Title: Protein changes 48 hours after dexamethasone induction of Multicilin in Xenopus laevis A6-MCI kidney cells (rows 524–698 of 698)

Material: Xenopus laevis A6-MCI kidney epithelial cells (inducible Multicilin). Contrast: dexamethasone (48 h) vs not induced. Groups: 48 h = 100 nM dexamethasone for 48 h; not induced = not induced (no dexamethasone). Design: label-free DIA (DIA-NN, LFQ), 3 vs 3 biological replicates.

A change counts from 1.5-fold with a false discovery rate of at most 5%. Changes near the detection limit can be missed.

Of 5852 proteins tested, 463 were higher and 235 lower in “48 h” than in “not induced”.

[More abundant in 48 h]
gene name	protein id	name	factor
fam151b.L	A0A8J0UGW0	Uncharacterized protein LOC100137669 isoform X1	1.9x
nek1.L	A0A8J1MUY7	Serine/threonine-protein kinase Nek1 isoform X3	1.9x
ppp2r3b.L	Q7T3S1	PP2A B'' subunit PR48	1.8x
aadat.S	A0A1L8HLG6	Kynurenine/alpha-aminoadipate aminotransferase, mitochondrial isoform X1	1.8x
ptk2b.L	A0A1L8GC06	non-specific protein-tyrosine kinase	1.8x
glul	P51121	Glutamine synthetase	1.8x
znf268.L	A0A1L8FUE1	Zinc finger protein 268 L homeolog isoform X1	1.8x
armc6.L	A0A1L8HXI3	Armadillo repeat-containing protein 6 isoform X1	1.8x
ttc21b.L	A0A8J1LRR7	Tetratricopeptide repeat protein 21B	1.8x
rhot2.L	A0A1L8EYQ4	Mitochondrial Rho GTPase	1.8x
agpat2.S	A0A1L8F126	1-acyl-sn-glycerol-3-phosphate acyltransferase	1.8x
casp3.2.L	A0A8J0UPK1	Caspase-3	1.8x
dnajb1.L	A0A1L8H2V9	DnaJ homolog subfamily B member 1	1.8x
gtpbp1	Q5XGS8	GTP-binding protein 1	1.8x
pde6d.L	A0A8J0U4M8	Retinal rod rhodopsin-sensitive cGMP 3',5'-cyclic phosphodiesterase subunit delta	1.8x
trpt1.L	A0A1L8GJQ3	2'-phosphotransferase	1.8x
paox.L	Q5U4L6	LOC495472 protein	1.8x
rufy2.S	A0A8J1LE41	RUN and FYVE domain-containing protein 2	1.8x
LOC108715250	A0A8J1KHR5	Cytoskeleton-associated protein 5-A-like isoform X1	1.8x
serpine2.L	Q0P032	Protease nexin-1	1.8x
idua.L	Q6DCS7	Alpha-L-iduronidase L homeolog	1.8x
msra.1.L	A0A1L8GCG0	peptide-methionine (S)-S-oxide reductase	1.7x
znf585a.L	A0A8J0U5W3	Gastrula zinc finger protein XlCGF48.2 isoform X1	1.7x
LOC108700899	A0A1L8ESU2	Phospholipid-transporting ATPase	1.7x
agfg1.L	A0A8J0VCR6	Arf-GAP domain and FG repeat-containing protein 1 isoform X1	1.7x
txlna.S	A0A1L8H7T4	Taxilin beta isoform X1	1.7x
rbm47.S	A0A8J1M0U8	RNA-binding protein 47	1.7x
daam1.S	A0A8J1LLG7	Disheveled-associated activator of morphogenesis 1-A-like isoform X1	1.7x
LOC108708438	A0A1L8HGZ5	Gamma-tubulin complex component	1.7x
saraf.L	A0A8J0UV92	Store-operated calcium entry-associated regulatory factor	1.7x
ubr3.L	A0A8J1LVL8	E3 ubiquitin-protein ligase	1.7x
siae.L	Q6PB01	MGC68688 protein	1.7x
tbcb.L	Q6NU87	MGC81145 protein	1.7x
rab23.S	Q6DJJ0	MGC82152 protein	1.7x
c11orf68.L	A0A1L8GK09	UPF0696 protein C11orf68 homolog	1.7x
muc1.S	A0A8J0TPW4	Mucin-1	1.7x
pkp3.L	Q6DF93	Pkp3-prov protein	1.7x
akap7.L	A0A8J1KLI9	A-kinase anchoring protein 7 L homeolog isoform X1	1.7x
farp2.L	A0A8J1KU20	FERM, ARHGEF and pleckstrin domain-containing protein 2	1.7x
ahsa1.L	Q6GQ65	AHA1, activator of heat shock 90kDa protein ATPase homolog 1 L homeolog	1.7x
slc4a7.L	A0A8J1KVJ7	Anion exchange protein	1.7x
csrnp2.L	A0A1L8HI85	Cysteine/serine-rich nuclear protein 2	1.7x
cyb5b.L	Q58E98	Cytochrome b5 type B (Outer mitochondrial membrane) L homeolog	1.7x
ppid.L	A0A1L8HUD3	Peptidyl-prolyl cis-trans isomerase D	1.7x
hsph1.L	Q6GPQ2	Heat shock protein 105 kDa	1.7x
glg1.L	A0A8J1MWL7	Golgi apparatus protein 1	1.7x
ttc5.L	A0JMT7	LOC431931 protein	1.7x
ttc5.S	A0A1L8HPT6	Tetratricopeptide repeat protein 5 isoform X1	1.7x
tbccd1	Q08AV6	TBCC domain-containing protein 1	1.7x
LOC108716948	A0A1L8G9N2	Uncharacterized protein LOC108716948	1.7x
tbcel.L	A0A8J0T6G8	Leucine-rich repeat-containing protein 51	1.7x
noxa1.L	A0A1L8F5R6	NADPH oxidase activator 1	1.7x
nudt7.L	A0A1L8GKQ6	Peroxisomal Coenzyme A diphosphatase NUDT7	1.6x
LOC108714191	A0A1L8GLP7	PDZ domain-containing protein GIPC1 isoform X1	1.6x
kiaa1671.S	A0A1L8HQ19	Uncharacterized protein KIAA1671	1.6x
clip1.L	A0A8J1L1X9	CAP-Gly domain-containing linker protein 1 isoform X1	1.6x
stard13.L	A0A8J1MBW7	StAR-related lipid transfer protein 13 isoform X3	1.6x
LOC108698179	A0A8J1LHX2	Calmodulin-regulated spectrin-associated protein 1-like isoform X1	1.6x
LOC108696757	A0A1L8FNH5	Circularly permutated Ras protein 1 isoform X1	1.6x
LOC108706615	A0A8J1M152	Sorbin and SH3 domain-containing protein 2 isoform X6	1.6x
anxa4.S	Q6GND2	Annexin	1.6x
mdh1.L	A0A8J0QHL7	Malate dehydrogenase	1.6x
armc10.L	A0A8J0UUN3	Armadillo repeat-containing protein 10 isoform X1	1.6x
LOC108700662	A0A1L8F382	Protein FAM162A	1.6x
urm1.S	A0A8J0TQW3	Ubiquitin-related modifier 1	1.6x
syne1.L	A0A8J1KR05	Nesprin-1 isoform X1	1.6x
s100a11.S	A0A1L8F546	Uncharacterized protein s100a11.S	1.6x
larp4.L	A1L3M5	LOC100037046 protein	1.6x
cnp.S	A0A1L8EKI6	2',3'-cyclic-nucleotide 3'-phosphodiesterase	1.6x
poll.L	A0A1L8FJD6	DNA polymerase lambda	1.6x
exd2.S	A0A1L8EZL3	exonuclease 3'-5' domain containing 2 isoform X1	1.6x
ndufb6.S	A0A1L8HNU3	NADH dehydrogenase [ubiquinone] 1 beta subcomplex subunit 6	1.6x
dock9.L	A0A8J1M4S5	Dedicator of cytokinesis 9 L homeolog isoform X1	1.6x
dnaja1.S	A0A1L8HMY1	DnaJ homolog subfamily A member 1	1.6x
anp32a.S	A0A1L8GSB0	Acidic leucine-rich nuclear phosphoprotein 32 family member	1.6x
cox11.L	A0A1L8G040	Cytochrome c oxidase assembly protein COX11, mitochondrial	1.6x
hsph1.S	Q6DE28	Heat shock protein 105 kDa	1.6x
dis3l2.S	A0A1L8G451	DIS3-like exonuclease 2	1.6x
bbs1.L	A0A1L8GK24	Bardet-Biedl syndrome 1 protein isoform X1	1.6x
fam162a.L	B1H1V8	LOC100158316 protein	1.6x
ppp2r5a.S	A9YWT2	Serine/threonine protein phosphatase 2A regulatory subunit	1.6x
stim1.L	A0A8J1M6X5	Stromal interaction molecule 1 L homeolog isoform X1	1.6x
dnajc9.L	Q5EAY1	DnaJ heat shock protein family (Hsp40) member C9 L homeolog	1.6x
psip1.L	A0A8J0UKR0	PC4 and SFRS1 interacting protein 1 L homeolog isoform X1	1.6x
oat.S	Q6DE30	Ornithine aminotransferase	1.6x
nt5dc3.L	A0A1L8GY35	5'-nucleotidase domain-containing protein 3-like isoform X1	1.6x
crybg1.S	A0A8J0VFI4	Beta/gamma crystallin domain-containing protein 1 isoform X1	1.6x
golm1.L	A0A1L8HYD6	Golgi membrane protein 1 L homeolog	1.6x
etfb.S	Q6PBB7	Electron transfer flavoprotein subunit beta	1.6x
tspan8.L	Q7SYR5	Tetraspanin	1.6x
tubgcp2.L	A0A8J0T6B8	Gamma-tubulin complex component	1.6x
gjc1.L	Q8QFX7	Gap junction protein	1.6x
LOC108710067	A0A1L8HBF0	Glucose 1,6-bisphosphate synthase	1.6x
ubap2.S	A0A8J0U316	Ubiquitin-associated protein 2 isoform X1	1.5x
hadhb.L	A0A1L8GCR3	Trifunctional enzyme subunit beta, mitochondrial	1.5x
pdk1.L	Q6IR88	Protein-serine/threonine kinase	1.5x
tgm2.L	Q6INH7	MGC82568 protein	1.5x
LOC108718411	A0A1L8I3A7	NAD kinase 2, mitochondrial	1.5x
LOC108701192	A0A8J0TTP9	Myosin tail domain-containing protein	1.5x
cct8.S	A0A1L8H537	T-complex protein 1 subunit theta	1.5x
cyria.S	A0A8J0VE25	Uncharacterized protein LOC779237 isoform X1	1.5x
znf185.L	A0A1L8F7U4	Zinc finger protein 185 isoform X1	1.5x
LOC121393080	A0A8J0TP18	Uncharacterized protein LOC121393080	1.5x
MGC82327	A0A1L8FJ84	Glutathione S-transferase omega	1.5x
vangl1.L	A0A1L8HBP1	Vang-like protein	1.5x
tubg1.S	Q5PQ98	Tubulin gamma chain	1.5x
ndufa5.S	A0A1L8GU71	NADH dehydrogenase [ubiquinone] 1 alpha subcomplex subunit 5	1.5x
c18orf32.L	A0A1L8I2U7	UPF0729 protein C18orf32 homolog	1.5x
tprg1.S	Q63ZK7	LOC494786 protein	1.5x
mrpl12.L	Q5U556	LOC495364 protein	1.5x
ndufa8.L	Q3B8C6	NADH dehydrogenase [ubiquinone] 1 alpha subcomplex subunit 8	1.5x
trit1.L	A0A1L8HFZ0	tRNA dimethylallyltransferase	1.5x
nlrx1.L	A0A1L8FLE8	NLR family member X1 isoform X1	1.5x
bcl2l10.L	A0A1L8H0I4	Anti-apoptotic protein NR13	1.5x
cdk5rap1.L	A0A1L8ETP3	CDK5 regulatory subunit associated protein 1 L homeolog isoform X1	1.5x
irf2bp2.S	A0A8J0U5P3	Interferon regulatory factor 2-binding protein 2	1.5x
pycr1.L	Q6INR2	Pyrroline-5-carboxylate reductase	1.5x
sult1b1.S	Q6GP49	Sulfotransferase	1.5x
pkp3.S	A0A8J0UZQ6	Plakophilin 3 S homeolog isoform X1	1.5x
rin2.S	A0A1L8G1L7	Ras and Rab interactor 2 isoform X1	1.5x
smarca4.S	Q4VQ79	Brg1	1.5x
tgm1.L	A0A8J1KTV0	Protein-glutamine gamma-glutamyltransferase K	1.5x
LOC108699742	A0A1L8F016	EH domain-containing protein 4	1.5x
pls3.S	A0A8J1LN95	Plastin-3 isoform X1	1.5x
pdpk1.L	A0A8J0PX21	3-phosphoinositide-dependent protein kinase 1	1.5x

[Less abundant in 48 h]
gene	accession	description	factor
LOC108700992	A0A1L8ETH7	E3 ubiquitin-protein ligase RNF213 isoform X1	1.6x
LOC108715847	A0A8J0V7Y4	Tetratricopeptide repeat protein 28 isoform X1	1.6x
nsmaf.L	A0A1L8FZ18	Protein FAN isoform X1	1.6x
LOC108704377	A0A8J0U3U7	Apoptosis facilitator Bcl-2-like protein 14 isoform X1	1.6x
LOC108709852	A0A8J0ULR0	Signal transducer and activator of transcription	1.6x
cbfb.L	A0A1L8GKL0	Core-binding factor subunit beta isoform X1	1.6x
parp14.3.L	A0A1L8HXV4	Protein mono-ADP-ribosyltransferase PARP14 isoform X1	1.6x
vdac1.L	A0A1L8GWQ7	Voltage-dependent anion-selective channel protein 1	1.6x
rras2.S	A0A1L8GDX3	RAS related 2 S homeolog isoform X1	1.6x
ocln.L	A0A1L8I1V7	Occludin	1.6x
cxcl14.L	Q6GLX8	Chemokine (C-X-C motif) ligand 14 L homeolog precursor	1.6x
casp10.L	Q6PAD9	Caspase 10 L homeolog	1.6x
smc4	P50532	Structural maintenance of chromosomes protein 4	1.6x
tmem106b.S	A0A1L8FR21	Transmembrane protein 106B S homeolog isoform X1	1.6x
pik3cb.L	A0A1L8GB27	phosphatidylinositol-4,5-bisphosphate 3-kinase	1.6x
ywhah.L	Q6DJE2	MGC84451 protein	1.6x
LOC108696078	A0A8J1L9C2	Ankyrin-3 isoform X1	1.6x
rnaseh2c.L	A0A1L8GJX5	Ribonuclease H2 subunit C	1.6x
tubb6.L	Q4KLE9	Tubulin beta chain	1.6x
nasp.L	A0A8J0V3J4	Uncharacterized protein LOC734974 isoform X1	1.5x
LOC108711267	A0A1L8GZS5	TRPM8 channel-associated factor homolog	1.5x
ncapd2	Q9YHY6	Condensin complex subunit 1	1.5x
ehbp1l1.L	A0A8J1MWZ4	EH domain-binding protein 1-like protein 1 isoform X1	1.5x
rrbp1.S	A0A8J0VAE2	Ribosome binding protein 1 S homeolog isoform X1	1.5x
tex2.2.L	A0A1L8EV79	Testis-expressed protein 2 isoform X1	1.5x
mcm5-b	Q6PCI7	DNA replication licensing factor mcm5-B	1.5x
pdcd6ip.L	B7ZQZ0	LOC398095 protein	1.5x
cib1.S	Q5U562	LOC495358 protein	1.5x
samd4a	Q5FWP2	Protein Smaug homolog 1	1.5x
dynlt3.L	Q640E7	Dynein light chain Tctex-type 3 L homeolog	1.5x
LOC108715648	A0A8J0V6E8	Torsin-1A-interacting protein 2 isoform X1	1.5x
syn1.L	A0A8J1LF70	Synapsin-1 isoform X1	1.5x
rpap1.L	A0A1L8FAF3	RNA polymerase II-associated protein 1 isoform X1	1.5x
wbp2nl.S	A0A8J0V317	WBP2 N-terminal like S homeolog isoform X1	1.5x
wdr91.L	A0A8J1MK80	WD repeat-containing protein 91	1.5x
tmem106b.L	Q6GQ10	MGC80476 protein	1.5x
mcm4-b	P30664	DNA replication licensing factor mcm4-B	1.5x
slc23a2.S	A0A1L8GS36	Solute carrier family 23 member 2	1.5x
h6pd.S	A0A1L8FG43	GDH/6PGL endoplasmic bifunctional protein isoform X1	1.5x
LOC108695931	A0A8J1LBK3	von Willebrand factor A domain-containing protein 5A isoform X1	1.5x
abca3.S	A0A1L8EQN4	Phospholipid-transporting ATPase ABCA3	1.5x
plec.S	A0A8J1L4U2	Plectin isoform X1	1.5x
MGC68456	Q6PAE2	MGC68456 protein	1.5x
mst1r.S	A0A1L8GHC7	receptor protein-tyrosine kinase	1.5x
LOC108696783	A0A1L8FNN3	Uncharacterized protein LOC108696783 isoform X1	1.5x
pik3cb.S	A0A1L8G4U9	phosphatidylinositol-4,5-bisphosphate 3-kinase	1.5x
LOC108715603	A0A1L8HZX3	acetyl-CoA carboxylase	1.5x
atp6v0a2.L	A0A8J0V9R3	V-type proton ATPase subunit a	1.5x
tbc1d15.S	A0A8J0UXU8	TBC1 domain family member 15	1.5x
tbc1d4.L	A0A8J1M7A9	TBC1 domain family member 4 L homeolog isoform X1	1.5x